**SCN1A – Sodium channel protein type 1 subunit alpha, Homo sapiens**

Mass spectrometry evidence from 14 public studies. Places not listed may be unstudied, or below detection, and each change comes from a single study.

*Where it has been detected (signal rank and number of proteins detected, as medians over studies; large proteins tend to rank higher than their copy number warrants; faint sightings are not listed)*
prefrontal cortex  no. 1500 of 8500 (1 study)
white matter  no. 2500 of 6900 (1 study)
bronchial epithelial cells  no. 2200 of 3700 (1 study)
cerebellum  no. 2300 of 3900 (1 study)
temporal cortex  no. 2700 of 4800 (2 studies, 2400 to 3000)
occipital cortex  no. 2400 of 3800 (1 study)
frontal cortex  no. 2400 of 3700 (1 study)
parietal cortex  no. 2600 of 3700 (1 study)
brain  no. 2700 of 3800 (1 study)
substantia nigra  no. 3300 of 5200 (1 study)
cerebral cortex  no. 3400 of 5500 (3 studies, 2200 to 4100)

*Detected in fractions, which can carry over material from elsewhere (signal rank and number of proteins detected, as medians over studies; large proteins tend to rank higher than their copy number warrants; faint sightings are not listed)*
cerebral cortex, synaptoneurosomes  no. 1500 of 5400 (1 study)
angular gyrus, sarkosyl-insoluble fraction  no. 1900 of 7500 (1 study)

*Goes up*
H1N1 (MOI 5, 48 h) vs mock infection — human iPSC-derived (KOLF2.1J) neurons differentiated for 21 days — 1.5x (n=3)
IFN-γ (48 h) vs no IFN-γ, both with negative control siRNA — human NCI-H1944 lung adenocarcinoma cells — 1.7x (n=3)

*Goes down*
HSV-1 (MOI 1, 5 days) vs mock infection — human iPSC-derived (KOLF2.1J) neurons differentiated for 21 days — 2.7x (n=3)
HSV-1 (MOI 5, 5 days) vs mock infection — human iPSC-derived (KOLF2.1J) neurons differentiated for 21 days — 3.7x (n=3)